**LOC100499921 – Ribosomal eL28/Mak16 domain-containing protein, Glycine max [C6SY73]**

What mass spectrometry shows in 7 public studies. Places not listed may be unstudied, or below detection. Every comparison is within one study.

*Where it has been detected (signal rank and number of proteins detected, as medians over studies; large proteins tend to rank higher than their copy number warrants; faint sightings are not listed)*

root	rank 280 of 5500 (1 study)
radicle	rank 250 of 3100 (1 study)
tofu	rank 300 of 1300 (1 study)
leaf	rank 760 of 4500 (2 studies, 520 to 1000)
seed	rank 690 of 3500 (1 study)
tempeh (microbial community with Glycine max)	rank 380 of 1100 (1 study)
miso (microbial community with Glycine max)	rank 460 of 1200 (1 study)
alternative protein food	rank 900 of 4300 (1 study)